# Polr2l, DNA-directed RNA polymerases I, II, and III subunit RPABC5, Mus musculus

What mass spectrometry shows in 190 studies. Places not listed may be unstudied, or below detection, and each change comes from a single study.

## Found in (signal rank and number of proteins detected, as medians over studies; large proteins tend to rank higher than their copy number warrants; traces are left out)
pluripotent stem cells; #970 of 7000 (1 study)
small cell lung cancer cells; #1100 of 5700 (1 study)
spermatocytes; #1400 of 7000 (1 study)
microglia; #1400 of 6700 (4 studies, 1100 to 2600)
splenic red pulp macrophages; #1400 of 6400 (1 study)
hematopoietic progenitor cells; #1600 of 6600 (1 study)
peritoneal macrophages; #1600 of 6800 (1 study)
BV-2 cells; #1900 of 8100 (1 study)
ovary; #1900 of 7900 (1 study)
intestinal crypts; #1400 of 4100 (1 study)
neural stem cells; #1700 of 6000 (2 studies, 1600 to 1800)
embryonic stem cells; #1700 of 5000 (20 studies, middle half 1300 to 2400)
Hepa 1-6 cells; #1900 of 6100 (2 studies, 900 to 2900)
astrocytes; #1900 of 6200 (1 study)
mIMCD-3 cells; #1800 of 5100 (2 studies, 880 to 2600)
spermatogonia; #2000 of 5900 (2 studies, 1900 to 2100)
Hoxb8 progenitor cells; #1900 of 4800 (1 study)
CD8+ T cells; #2200 of 6700 (8 studies, middle half 1900 to 2400)
BMA3.1A7 cells; #2200 of 5500 (1 study)
round spermatids; #2500 of 7000 (1 study)
pancreatic cancer cells; #2500 of 7100 (1 study)
NIH-3T3 cells; #2500 of 6800 (3 studies, 1700 to 3600)
marginal zone B cells; #2100 of 4900 (1 study)
splenic marginal zone B cells; #2100 of 4900 (1 study)
head; #2300 of 5800 (1 study)
activated splenocytes; #2300 of 5000 (1 study)
CD4+ T cells; #2500 of 6100 (5 studies, 1200 to 3100)
primary myoblasts; #2600 of 6000 (1 study)
neocortex; #2400 of 5100 (1 study)
immortalized bone marrow-derived macrophages; #2200 of 4300 (4 studies, 1500 to 2700)
Ba/F3 cells; #2500 of 5300 (2 studies, 1900 to 3100)
spleen; #3100 of 8100 (5 studies, 2100 to 4600)
embryonic fibroblasts; #2900 of 6800 (13 studies, middle half 2400 to 3400)
glomerulus; #2800 of 6300 (3 studies, 960 to 4600)
AML12 cells; #2600 of 5600 (2 studies, 2400 to 2800)
Hoxb8-derived macrophages; #2500 of 5100 (2 studies, 2200 to 2800)
thymus; #3100 of 7900 (2 studies, 2600 to 3600)
preCFU-E bone marrow progenitors; #2300 of 4400 (1 study)
embryonic cerebral cortex; #2800 of 6200 (2 studies, 2700 to 2900)
RAW264.7 cells; #2600 of 5300 (3 studies, 2300 to 3000)
spleen T cells; #2100 of 3300 (1 study)
jejunum; #3000 of 6700 (2 studies, 2500 to 3500)
J774A.1 cells; #2900 of 5900 (1 study)
testis; #3500 of 8400 (3 studies, 1800 to 3900)
cortical neurons; #2900 of 5800 (2 studies, 2100 to 3700)
blastocyst; #2500 of 4400 (3 studies, 1200 to 3300)
intestinal epithelial cells; #3300 of 7300 (1 study)
retina; #3000 of 5900 (2 studies, 2100 to 3800)
kidney medullary cells; #2500 of 4200 (1 study)
MutuDC cells; #3100 of 6400 (1 study)
fibroblasts; #2700 of 4800 (1 study)
colon; #3700 of 8800 (3 studies, 2100 to 4100)
blood progenitor cells; #3600 of 8300 (1 study)
Paneth cells (Mus musculus with Salmonella enterica); #2700 of 4600 (1 study)
T cells; #3400 of 6800 (2 studies, 2600 to 4100)
CLU177 cells; #2600 of 4100 (1 study)
pancreatic islets; #3500 of 7200 (2 studies, 3400 to 3600)
GT1-7 cells; #2700 of 4200 (1 study)
hippocampal neurons; #3800 of 8000 (1 study)
iKras PDAC cells; #3000 of 5100 (1 study)
cytotoxic T cells; #3400 of 6700 (4 studies, 2600 to 3900)
intestine; #3800 of 8000 (1 study)
bone marrow pro/pre-B cells; #2800 of 4200 (1 study)
bEnd.3 cells; #3200 of 5600 (1 study)
neuroblastoma tumor; #3900 of 8200 (2 studies, 2200 to 5600)
pancreatic epithelial cells; #3200 of 5400 (1 study)
lung; #3900 of 7900 (5 studies, 2500 to 4500)
immortalized macrophages; #3100 of 4900 (1 study)
liver; #3300 of 5700 (11 studies, middle half 2700 to 3900)
kidney; #3700 of 7100 (6 studies, 540 to 5000)
hepatocytes; #3800 of 7100 (2 studies, 2900 to 4700)
Paneth cells; #3000 of 4600 (1 study)
large intestine; #3900 of 7300 (1 study)
preMegE bone marrow progenitors; #2900 of 4200 (1 study)
calvaria; #3100 of 4600 (1 study)
AML cells; #3400 of 5600 (1 study)
glomeruli; #4500 of 9700 (1 study)
MIN6 cells; #4200 of 8300 (1 study)
adipose tissue; #3800 of 6500 (1 study)
γδT17 cells; #3700 of 6100 (1 study)
forearm bone; #3800 of 6400 (1 study)
gastruloids; #3500 of 5500 (1 study)
retinal progenitor cells; #3300 of 4700 (1 study)
gonadal white adipocytes; #4200 of 7600 (1 study)
brain; #4100 of 7400 (5 studies, 2600 to 4800)
CGR8 cells; #3800 of 6000 (1 study)
femur; #3800 of 6200 (1 study)
hippocampus; #4000 of 6600 (2 studies, 3600 to 4400)
B cells; #4300 of 7500 (1 study)
stomach; #4500 of 8000 (2 studies, 4500 to 4600)
pelvis; #4000 of 6100 (1 study)
cardiac outflow tract; #4100 of 6200 (1 study)
bone marrow-derived macrophages; #4200 of 6500 (3 studies, 2200 to 4800)
Th2 cells; #4500 of 7100 (1 study)
pancreas; #4500 of 7000 (3 studies, 230 to 4700)
spinal cord macrophages; #5200 of 8400 (1 study)
cerebral cortex; #5000 of 7700 (2 studies, 4100 to 6000)
IMG microglial cells; #5300 of 8100 (1 study)
B16-F10 cells; #5100 of 7400 (1 study)
subcutaneous adipose tissue; #5800 of 8700 (1 study)
visceral adipose tissue; #5900 of 8700 (1 study)

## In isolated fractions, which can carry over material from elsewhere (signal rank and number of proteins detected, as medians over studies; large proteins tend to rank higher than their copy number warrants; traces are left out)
liver, pericentric heterochromatin; #530 of 2100 (1 study)
brain, pericentric heterochromatin; #620 of 2800 (1 study)
liver, nucleus; #700 of 2800 (1 study)
kidney, nuclear extract; #1200 of 7200 (1 study)
brain, nucleus; #770 of 3100 (1 study)
bone marrow, cytoplasm; #1800 of 7300 (1 study)
lung, nuclear extract; #2000 of 7400 (1 study)

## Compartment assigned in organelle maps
nucleus; liver

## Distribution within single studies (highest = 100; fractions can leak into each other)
fractions of neural stem cells: nucleus 100, cytosol 52, whole 38

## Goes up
LPS + IL-4 stimulation vs naive — primary B cells from mouse lymph nodes, activated in culture — quantified only in LPS + IL-4 (n=3)
activated vs naive — primary B cells from mouse lymph nodes — 6.7x (n=3)
LPS and IL-4 (24 h) vs naive — CD19+ B cells sorted from lymph nodes of adult C57BL/6 mice — 2x (n=3)
anti-CD40 (40 h) vs naive — B cells purified from lymph nodes of adult C57BL/6 mice — 1.7x (n=3)
anti-IgM (40 h) vs naive — B cells purified from lymph nodes of adult C57BL/6 mice — 2.8x (n=3)
anti-IgM + anti-CD40 (40 h) vs naive — B cells purified from lymph nodes of adult C57BL/6 mice — 3.2x (n=3)
anti-IgM + anti-CD40 + IL-4 (40 h) vs naive — B cells purified from lymph nodes of adult C57BL/6 mice — 2.5x (n=3)
anti-IgM + IL-4 (40 h) vs naive — B cells purified from lymph nodes of adult C57BL/6 mice — 1.9x (n=3)
epiblast-like stem cells (72 h) vs 2iL ground state — mouse E14Tg2a embryonic stem cells — 1.8x (n=3)
2iL to serum/LIF for 1 day vs 2iL — mouse E14Tg2a embryonic stem cells — 1.7x (n=3)
2iL to serum/LIF for 3 days vs 2iL — mouse E14Tg2a embryonic stem cells — 1.6x (n=3)
2iL to serum/LIF for 7 days vs 2iL — mouse E14Tg2a embryonic stem cells — 1.7x (n=3)
48 h vs 0 h — mouse embryonic stem cell-derived gastruloids — quantified only in 48 h (n=3)
72 h vs 0 h — mouse embryonic stem cell-derived gastruloids — quantified only in 72 h (n=3)
96 h vs 0 h — mouse embryonic stem cell-derived gastruloids — quantified only in 96 h (n=3)
120 h vs 0 h — mouse embryonic stem cell-derived gastruloids — 1.5x (n=3)
early diplotene vs late pachytene spermatocytes — sorted male germ cells from mouse testis — 2.3x (n=3)

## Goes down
Ybx1 shRNA knockdown vs non-targeting shRNA — mouse Ba/F3 pro-B cells expressing JAK2 V617F — 1.8x (n=4)
Compound 27 Elovl1 inhibitor (7 days) vs vehicle — membrane fraction of bone marrow cells from INR leukemic mice co-cultured with bone marrow endothelial cells — 1.7x (n=3)
4 weeks vs 1 week of age — brain of C57BL/6J mice — 1.7x (n=9)
FOXK1 overexpression vs empty vector, both activated with CD3/CD28 for 48 h — primary CD4+ T cells from mice transduced with a Foxk1 vector vs primary CD4+ T cells from mice transduced with an empty vector — 1.5x (n=4)
oxaliplatin (50 uM, 48 h) vs vehicle — cultured dorsal root ganglion explants of adult wild-type mice — 1.7x (n=4)
Elp3 knockout vs control, both with 50 nM rapamycin — mouse EPP2 pancreatic cancer cells with doxycycline-induced Cas9 — 1.8x (n=5)
50 nM rapamycin (40 h) vs DMSO in Elp3 knockout cells — mouse EPP2 pancreatic cancer cells with doxycycline-induced Cas9 — 1.7x (n=5)
day 4 neutrophils vs day 0 progenitors, control cells — neutrophils differentiated from mouse Hoxb8 cells for 4 days vs mouse Hoxb8 cell-derived progenitors, before differentiation — quantified only in d0 control (n=3)
4 weeks vs 1 week of age — kidney of C57BL/6J mice — 1.7x (n=10)
ethanol vs untreated, in Bbs4 knockout cells — mouse kidney medullary (KM) cells — quantified only in Bbs4 KO untreated (n=3)
zileuton vs vehicle gel, both with imiquimod — back skin of adult mice — 1.6x (n=6)
zygotene vs leptotene spermatocytes — sorted male germ cells from mouse testis — 1.6x (n=3)

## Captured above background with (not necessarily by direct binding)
APEX2-CDK3 proximity labeling vs control AAV — biotin-phenol proximity-labeled streptavidin pull-downs from AAV-infected primary mouse cortical neurons — 3.6x (n=3)
anti-RNAPII pull-down vs IgG control, DMSO-treated cells — immunoprecipitates from mouse DPY30-mAID embryonic stem cells — 9.4x (n=3)
anti-RNAPII pull-down vs IgG control, auxin-treated cells (8 h) — immunoprecipitates from mouse DPY30-mAID embryonic stem cells — 8.5x (n=3)
pSer2-RNAPII pull-down vs IgG control — anti-pSer2-RNAPII immunoprecipitates from mouse embryonic fibroblasts vs anti-IgG control immunoprecipitates from mouse embryonic fibroblasts — quantified only in pSer2-RNAPII IP (n=3)
Biotin-pd7SK pull-down vs scrambled Biotin-scr control — streptavidin pull-downs with biotinylated RNA oligonucleotides from lysate of mouse NSC-34 cells — quantified only in 7SK pull-down (n=3)
double-stranded ISD vs single-stranded ISD DNA — nucleic acid affinity pull-downs from lysates of mouse RAW 264.7 macrophages — 2.8x (n=4)

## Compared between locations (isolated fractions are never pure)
cerebellum vs frontal cortex — Mus musculus — 1.6x higher (n=8)
kidney vs liver, ZT4 — Mus musculus nuclear extract — 3.8x higher (n=3)
nucleus vs whole cell input — mouse neural stem cells — 2.5x higher (n=4)
nucleus vs cytosol — mouse neural stem cells — 1.8x higher (n=4)

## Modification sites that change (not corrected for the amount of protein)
Y62 phosphotyrosine (P62876): Fgfr2 lacking exon 18 vs full-length Fgfr2 — mouse NMuMG mammary epithelial cells stably expressing the indicated construct — quantified only in Fgfr2-dE18 (n=3)